# Secretory carrier-associated membrane protein 1 (SCAMP1) in Homo sapiens (entries 1 to 277 of 832)

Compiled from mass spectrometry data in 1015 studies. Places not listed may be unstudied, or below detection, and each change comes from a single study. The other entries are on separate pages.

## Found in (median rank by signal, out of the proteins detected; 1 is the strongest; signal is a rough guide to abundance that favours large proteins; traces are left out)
frontal lobe  rank 320 of 3000 (1 study)
AMO-1 cells  rank 500 of 5300 (1 study)
colorectal tumor  rank 550 of 4000 (3 studies, 250 to 3700)
MCF7-TR cells  rank 320 of 1300 (1 study)
temporal cortex  rank 660 of 4800 (2 studies, 570 to 740)
prostate tumor orthograft (Homo sapiens with Mus musculus)  rank 520 of 3000 (1 study)
colon mucosa  rank 570 of 3300 (3 studies, 250 to 2800)
pheochromocytoma cells  rank 600 of 3600 (1 study)
SK-N-BE(2)-C cells  rank 690 of 4700 (1 study)
occipital cortex  rank 640 of 3800 (1 study)
parietal cortex  rank 660 of 3700 (1 study)
myotubes  rank 660 of 3700 (2 studies, 630 to 690)
SUIT-2 cells  rank 570 of 2500 (1 study)
glioblastoma primary cells  rank 660 of 3200 (1 study)
perirhinal cortex  rank 840 of 4900 (1 study)
telencephalic organoids  rank 980 of 5900 (1 study)
retinal pigment epithelium  rank 1100 of 7100 (1 study)
pancreatic islets  rank 970 of 5200 (2 studies, 880 to 1100)
limbal epithelial stem cells  rank 860 of 4100 (1 study)
neurons  rank 1000 of 5800 (1 study)
substantia nigra  rank 950 of 4800 (3 studies, 680 to 2300)
prefrontal cortex  rank 990 of 4900 (2 studies, 830 to 1100)
premotor cortex  rank 860 of 3700 (1 study)
IMR-32 cells  rank 800 of 3200 (1 study)
NBL-S cells  rank 900 of 3900 (1 study)
BE(2)-C cells  rank 1100 of 5400 (2 studies, 990 to 1100)
melanoma tumor  rank 780 of 2700 (1 study)
SK-MEL-28 cells  rank 1600 of 11000 (1 study)
interventricular septum  rank 1100 of 5400 (1 study)
articular chondrocytes  rank 1300 of 7200 (1 study)
entorhinal cortex  rank 1100 of 4800 (1 study)
cerebellar cortex  rank 620 of 1500 (1 study)
iPSC-derived midbrain dopaminergic neurons  rank 1300 of 6800 (2 studies, 720 to 2000)
brain organoids (Homo sapiens with Oropouche virus)  rank 1200 of 5200 (1 study)
hippocampus  rank 1100 of 4100 (4 studies, 680 to 1800)
Merkel cell carcinoma xenograft tumor (Homo sapiens with Mus musculus)  rank 1700 of 11000 (1 study)
cerebellum  rank 1000 of 3700 (5 studies, 450 to 1700)
D283 Med cells  rank 1600 of 9600 (1 study)
double-positive cells  rank 1300 of 5800 (1 study)
hepatic stellate cells  rank 1400 of 6400 (1 study)
LGG275 astrocytoma cells  rank 1200 of 5300 (1 study)
ERα-CALUX cells  rank 1200 of 4700 (1 study)
LX-2 cells  rank 1500 of 7300 (2 studies, 1300 to 1600)
pancreatic cancer cells  rank 1400 of 6300 (3 studies, 1300 to 1500)
HPDE cells  rank 870 of 2500 (1 study)
temporal lobe  rank 1100 of 3800 (1 study)
iPSC-derived retinal pigment epithelium  rank 1500 of 7600 (1 study)
glioblastoma cells  rank 1500 of 6800 (4 studies, 1300 to 2300)
Ramos cells  rank 1300 of 5500 (4 studies, 940 to 2800)
bone marrow stromal stem cells  rank 1100 of 3700 (1 study)
iPSC-derived neurons  rank 1400 of 5600 (4 studies, 910 to 2900)
spleen  rank 1100 of 3200 (1 study)
CuFi-5 cells  rank 1100 of 3700 (1 study)
NLF cells  rank 1100 of 3600 (1 study)
EGI-1 cells  rank 1400 of 5800 (1 study)
imBMEP-A cells  rank 1100 of 3500 (1 study)
placenta barrier model  rank 1600 of 7000 (1 study)
pericytes (Homo sapiens with Severe acute respiratory syndrome coronavirus 2)  rank 1500 of 6500 (1 study)
HBEC3-KT cells  rank 1300 of 4600 (1 study)
SK-N-BE(2) cells  rank 1600 of 6600 (2 studies, 1300 to 1800)
HEK293 Flp-In cells  rank 1800 of 8400 (1 study)
2-cell embryo  rank 1500 of 6100 (1 study)
SK-N-BE(2) cells (Homo sapiens with Human alphaherpesvirus 3)  rank 1500 of 5600 (1 study)
H441 cells  rank 1700 of 7600 (3 studies, 670 to 2300)
cortical organoids  rank 1400 of 4900 (4 studies, 1200 to 2000)
valve interstitial cells  rank 1700 of 7600 (1 study)
dorsolateral prefrontal cortex  rank 1000 of 2800 (1 study)
A1847 cells  rank 1300 of 4400 (1 study)
pericytes (Homo sapiens with Human immunodeficiency virus 1 with Severe acute respiratory syndrome coronavirus 2)  rank 1600 of 6500 (1 study)
pancreatic neuroendocrine neoplasm  rank 1700 of 7000 (1 study)
cerebral cortex  rank 1500 of 5500 (5 studies, 1100 to 2700)
3D bone model  rank 1200 of 3300 (1 study)
colon organoids  rank 1800 of 7500 (1 study)
hESC-derived organoids  rank 1700 of 7200 (1 study)
Huh7 xenograft tumor (Homo sapiens with Mus musculus)  rank 1400 of 4400 (1 study)
iPSC-derived dopaminergic neurons  rank 1900 of 8800 (1 study)
ABC-1 cells  rank 1200 of 3300 (1 study)
MCF7 and T47D cells  rank 1800 of 7400 (1 study)
A673 cells  rank 1700 of 6300 (1 study)
PeTa cells  rank 1300 of 3700 (1 study)
PLB-985 cells  rank 1600 of 5900 (1 study)
frontal cortex  rank 1300 of 3900 (4 studies, 570 to 2500)
astrocytes  rank 1600 of 5600 (1 study)
leukemic stem/progenitor cells  rank 1900 of 7800 (1 study)
iPSC-derived cardiac cells  rank 1800 of 6800 (1 study)
HSMM-C3 cells  rank 1400 of 4100 (1 study)
astrocytes (Homo sapiens with Human immunodeficiency virus 1 with Severe acute respiratory syndrome coronavirus 2)  rank 1600 of 5600 (1 study)
prostate cancer cells  rank 2000 of 8400 (2 studies, 1700 to 2200)
astrocytes (Homo sapiens with Severe acute respiratory syndrome coronavirus 2)  rank 1600 of 5600 (1 study)
kidney organoids  rank 1300 of 3800 (2 studies, 1000 to 1700)
coronary artery smooth muscle cells  rank 1400 of 4000 (1 study)
ME-1 cells  rank 1700 of 5800 (1 study)
pericytes  rank 1800 of 6500 (1 study)
HFE145 cells  rank 1100 of 2400 (1 study)
MKL-1 cells (Homo sapiens with Merkel cell polyomavirus)  rank 1400 of 3900 (1 study)
microglia  rank 1900 of 7200 (1 study)
A549-ACE2 cells (Homo sapiens with Severe acute respiratory syndrome coronavirus 2)  rank 1700 of 5700 (3 studies, 1600 to 3200)
EOL-1 cells  rank 1700 of 5900 (1 study)
TT cells  rank 2000 of 8100 (1 study)
iPSC-derived astrocytes (Homo sapiens with JC polyomavirus)  rank 1900 of 7600 (1 study)
SH-SY5Y cells  rank 1900 of 7300 (14 studies, middle half 1700 to 2400)
A549-ACE2 cells (Homo sapiens with Severe acute respiratory syndrome-related coronavirus)  rank 1700 of 5700 (1 study)
bone marrow mesenchymal stem cells  rank 1500 of 4400 (2 studies, 560 to 2400)
SU-DIPGXIII cells  rank 1200 of 2600 (1 study)
blood outgrowth endothelial cells  rank 2100 of 8300 (1 study)
N/TERT-1 keratinocytes  rank 1900 of 6900 (1 study)
organotypic epidermis  rank 1900 of 6700 (1 study)
LNCaP cells  rank 1600 of 5000 (8 studies, middle half 1300 to 2400)
germinal vesicle oocytes  rank 1800 of 6000 (1 study)
bronchial epithelial cells  rank 1400 of 3600 (2 studies, 1000 to 1700)
ML-2 cells  rank 1700 of 5800 (1 study)
Huh7 cells (Homo sapiens with Dengue virus)  rank 980 of 1800 (1 study)
brain  rank 1600 of 4700 (5 studies, 1000 to 1800)
Capan-2 cells  rank 1400 of 3700 (2 studies, 660 to 2100)
hTERT-BJ-5ta fibroblasts  rank 1100 of 2300 (1 study)
bronchial epithelial cells (Homo sapiens with Severe acute respiratory syndrome-related coronavirus)  rank 1700 of 5400 (1 study)
LS180 cells  rank 2400 of 11000 (1 study)
OCI-AML2 cells  rank 1700 of 5200 (2 studies)
induced neurons  rank 1900 of 6700 (4 studies, 1400 to 2500)
1411H cells  rank 1100 of 2100 (1 study)
LNCaP AI cells  rank 1900 of 6700 (1 study)
HLE-B3 cells  rank 1600 of 4600 (1 study)
liver endothelial cells  rank 2200 of 8400 (1 study)
bronchial epithelial cells (Homo sapiens with Severe acute respiratory syndrome coronavirus 2)  rank 1700 of 5400 (1 study)
RCC4 cells  rank 1900 of 6300 (1 study)
CA1 region of hippocampus  rank 1700 of 5300 (1 study)
iPSC-derived endothelial cells  rank 2000 of 6700 (1 study)
T47D cells  rank 1600 of 4800 (5 studies, 1500 to 2800)
KM12L4a cells  rank 1800 of 5600 (1 study)
epithelial cells  rank 1300 of 2900 (1 study)
MCF10A cells  rank 1900 of 6300 (7 studies, 1200 to 2800)
intracellular in epithelial cells (Pseudomonas aeruginosa with Homo sapiens)  rank 1600 of 4200 (1 study)
WaGa cells (Homo sapiens with Merkel cell polyomavirus)  rank 1500 of 4200 (1 study)
HMy2.C1R cells  rank 2100 of 7700 (1 study)
HMC3 cells  rank 2200 of 8100 (2 studies, 1200 to 3100)
cardiac endothelial cells  rank 2200 of 8400 (1 study)
iPSC-derived cardiomyocytes  rank 1600 of 4600 (6 studies, 1100 to 3700)
skeletal muscle myotubes  rank 1400 of 3400 (2 studies, 1200 to 1700)
SK-OV-3 cells  rank 1700 of 4800 (3 studies, 1400 to 1900)
proximal tubular epithelial cells  rank 1900 of 6400 (1 study)
HPAC cells  rank 1900 of 6100 (1 study)
liver sinusoidal endothelial cells  rank 2000 of 6800 (1 study)
paraganglioma  rank 1400 of 3500 (1 study)
N/TERT keratinocytes  rank 1700 of 4700 (1 study)
amniotic fluid cells  rank 1300 of 2700 (1 study)
skin organoid epidermis  rank 2100 of 7100 (1 study)
BT-20 cells  rank 1900 of 6000 (2 studies, 830 to 3000)
lung endothelial cells  rank 2300 of 8500 (1 study)
cerebral organoids  rank 1900 of 6100 (7 studies, 670 to 4000)
ARPE-19 cells  rank 2000 of 6600 (2 studies, 1900 to 2100)
SUM159PT cells  rank 1800 of 5500 (3 studies, 1700 to 2300)
kidney endothelial cells  rank 2300 of 8500 (1 study)
patient-derived tumoroids  rank 2000 of 6600 (1 study)
cultured adipocytes  rank 1900 of 6000 (1 study)
skin fibroblasts  rank 1600 of 4100 (9 studies, middle half 1400 to 2000)
aortic endothelial cells  rank 2000 of 6100 (2 studies, 1800 to 2100)
brain endothelial cells  rank 2300 of 8500 (1 study)
PANC-1 cells  rank 2100 of 7200 (4 studies, 1900 to 2700)
trophectoderm stem cells  rank 1400 of 3000 (1 study)
Flp-In 293 cells  rank 2200 of 7700 (1 study)
monocyte-derived macrophages  rank 1900 of 5700 (7 studies, 630 to 2700)
glioma stem cells  rank 2100 of 7000 (3 studies, 1500 to 2200)
K029A cells  rank 2100 of 6600 (1 study)
dermal fibroblasts  rank 1900 of 5300 (8 studies, middle half 1500 to 2300)
A549-ACE2 cells  rank 1900 of 5700 (3 studies, 1700 to 3200)
OCI-Ly1 cells  rank 2300 of 7900 (1 study)
HEK293 cells  rank 2000 of 6200 (42 studies, middle half 1600 to 2800)
amygdala  rank 1100 of 1700 (1 study)
HBLAK cells  rank 1300 of 2400 (1 study)
SaOS-2 cells  rank 2200 of 7000 (1 study)
KM12 cells  rank 1700 of 4300 (1 study)
KG-1 cells  rank 2000 of 6000 (1 study)
blood platelets  rank 1600 of 3700 (2 studies, 1000 to 2100)
A549-hACE2 cells  rank 2100 of 6700 (1 study)
SKM-1 cells  rank 2000 of 6000 (1 study)
Ewing sarcoma cells  rank 2200 of 7300 (1 study)
A549 cells (Homo sapiens with Influenza A virus)  rank 2400 of 8600 (3 studies, 1100 to 2900)
osteoblasts  rank 2200 of 7100 (1 study)
LOUCY cells  rank 1600 of 3600 (1 study)
GAMG cells  rank 2200 of 7000 (2 studies, 1900 to 2400)
DLD-1 cells  rank 2300 of 7800 (4 studies, 1300 to 4300)
NALM-6 cells  rank 2400 of 8100 (1 study)
NCI-H2030 cells  rank 2000 of 5600 (2 studies, 1800 to 2200)
MCF-7 cells  rank 1900 of 5000 (27 studies, middle half 1600 to 2300)
RD cells  rank 2300 of 7700 (2 studies, 1800 to 2900)
iPSC-derived neural cells  rank 2400 of 8300 (1 study)
bone marrow  rank 1600 of 3800 (2 studies, 1100 to 2200)
MKN45 cells  rank 1300 of 2400 (1 study)
cultured cancer cells  rank 2400 of 8300 (1 study)
skin  rank 1800 of 4700 (3 studies, 1600 to 3200)
bladder cancer cell lines  rank 1900 of 4900 (1 study)
peripheral blood leukocytes  rank 1700 of 4100 (1 study)
NUGC-4 cells  rank 1300 of 2300 (1 study)
endothelial colony forming cells  rank 2500 of 8300 (1 study)
SKOV3-IP1 cells  rank 2100 of 6300 (1 study)
OVCAR-3 cells  rank 2300 of 7300 (3 studies, 1400 to 2700)
NB1 cells  rank 2500 of 8300 (2 studies, 1800 to 3200)
meibomian gland carcinoma cells  rank 1700 of 3800 (1 study)
motor cortex  rank 1500 of 3000 (1 study)
bone marrow stromal cells  rank 1100 of 1600 (1 study)
A549-hACE2 cells (Homo sapiens with Severe acute respiratory syndrome coronavirus 2)  rank 2200 of 6700 (1 study)
HPAF-II cells  rank 1700 of 3800 (2 studies, 1100 to 2200)
osteosarcoma cells  rank 2300 of 7100 (1 study)
naive pluripotent stem cells  rank 1800 of 4300 (1 study)
T24 cells  rank 2400 of 7700 (2 studies, 1800 to 3000)
DKFZ-BT66 cells  rank 2100 of 5700 (1 study)
glioblastoma tumor  rank 1500 of 3100 (1 study)
mobilized peripheral blood CD34+ cells  rank 2500 of 8300 (1 study)
olfactory neuroepithelial cells  rank 1500 of 2900 (1 study)
MOLM-13 cells  rank 2100 of 5800 (3 studies, 1600 to 2900)
olfactory bulb  rank 1600 of 3300 (1 study)
NCI-H1650 cells  rank 1600 of 3300 (1 study)
SIG-M5 cells  rank 2100 of 5800 (1 study)
bile duct  rank 1900 of 4600 (1 study)
pancreatic cancer cell lines  rank 1600 of 3500 (1 study)
Hs 578T cells  rank 2100 of 5600 (2 studies, 1300 to 2800)
HT-29 cells  rank 2400 of 7100 (6 studies, 410 to 4200)
OCI-AML5 cells  rank 2100 of 5900 (1 study)
myospheres  rank 1400 of 2500 (1 study)
cardiac organoids  rank 2000 of 5200 (2 studies, 1800 to 2300)
iPSC-derived cardioids  rank 1900 of 4600 (1 study)
A549 cells  rank 2200 of 6300 (26 studies, middle half 1500 to 2900)
neuroblastoma cells  rank 1400 of 2700 (2 studies, 760 to 2100)
gastric cancer cell lines  rank 2400 of 7500 (1 study)
U1 cells (Homo sapiens with Human immunodeficiency virus 1)  rank 2300 of 6400 (1 study)
A549 cells (Homo sapiens with Severe acute respiratory syndrome coronavirus 2)  rank 1700 of 3600 (3 studies, 1500 to 2600)
dermal lymphatic endothelial cells  rank 1900 of 4600 (1 study)
bone marrow mesenchymal progenitor cells  rank 1700 of 3500 (1 study)
BeWo b30 cells  rank 1800 of 4000 (1 study)
granulosa cells  rank 1800 of 4000 (4 studies, 180 to 2100)
SUP-T1 cells  rank 1600 of 3100 (1 study)
CD8+ T cell clones  rank 1500 of 2800 (1 study)
CCRF-CEM cells  rank 1700 of 3600 (1 study)
Calu-3 cells  rank 2400 of 7400 (2 studies, 2100 to 2800)
pancreatic duct-like organoids  rank 2000 of 5200 (2 studies, 1500 to 2600)
Expi293F cells  rank 1700 of 3400 (1 study)
THP-1 cells (Homo sapiens with Mycobacterium marinum)  rank 1600 of 3100 (1 study)
U937 cells  rank 2100 of 5400 (6 studies, 1000 to 3100)
iPSC-derived neuronal cells  rank 2500 of 7600 (1 study)
PSN1 cells  rank 2700 of 8900 (1 study)
Huh7 cells (Homo sapiens with Zika virus)  rank 1200 of 1800 (1 study)
peripheral blood leukemia cells  rank 2200 of 5600 (3 studies, 2000 to 2600)
RH36 cells  rank 1900 of 4300 (1 study)
HMEC-1 cells  rank 1700 of 3300 (1 study)
HCT116 cells  rank 2200 of 5700 (29 studies, middle half 1700 to 2600)
low-grade serous ovarian carcinoma cell lines  rank 2100 of 5500 (1 study)
Jurkat cells  rank 2300 of 6200 (15 studies, middle half 1600 to 3100)
differentiated neural progenitor cells  rank 2200 of 5900 (1 study)
induced hepatocytes  rank 2200 of 5900 (1 study)
glioblastoma stem cells  rank 1600 of 2900 (2 studies, 1000 to 2100)
Ishikawa cells  rank 2100 of 5400 (2 studies, 1600 to 2600)
Huh7 cells  rank 2400 of 7200 (11 studies, middle half 1700 to 2900)
blastocyst  rank 2200 of 5800 (1 study)
Huh7 cells (Homo sapiens with Severe acute respiratory syndrome coronavirus 2)  rank 2500 of 7600 (1 study)
QH cells  rank 1700 of 3500 (1 study)
CHME3 cells  rank 1800 of 3800 (1 study)
SGBS preadipocytes  rank 1500 of 2600 (1 study)
brainstem  rank 1800 of 4000 (1 study)
muscle-tendon tissue  rank 1600 of 3000 (1 study)
Mono-Mac-6 cells  rank 2200 of 6000 (1 study)
Panc 10.05 cells  rank 2200 of 5500 (1 study)
PEO1 cells  rank 2300 of 6300 (1 study)
DAOY cells  rank 2200 of 5900 (2 studies, 1800 to 2700)
293T cells (Homo sapiens with Severe acute respiratory syndrome coronavirus 2)  rank 2500 of 7600 (1 study)
HUVEC  rank 2400 of 6500 (5 studies, 1700 to 2900)
exocrine pancreas  rank 2200 of 5800 (2 studies, 2200 to 2300)
293T cells  rank 2100 of 5400 (2 studies, 1800 to 2500)
midbrain organoids  rank 1900 of 4400 (2 studies, 1000 to 2800)
white matter  rank 2400 of 6900 (1 study)
KG-1a cells  rank 2300 of 6000 (1 study)
SK-HEP-1 cells  rank 1800 of 3600 (1 study)
A375 cells  rank 2200 of 5800 (11 studies, middle half 2000 to 3400)
MDA-MB-415 cells  rank 1900 of 4000 (1 study)
Huh7 cells (Homo sapiens with Poliovirus)  rank 1200 of 1800 (1 study)
IMR-90 cells  rank 2600 of 7500 (1 study)
H1299 cells  rank 2600 of 7500 (2 studies, 2300 to 2900)
AsPC-1 cells  rank 2400 of 6700 (1 study)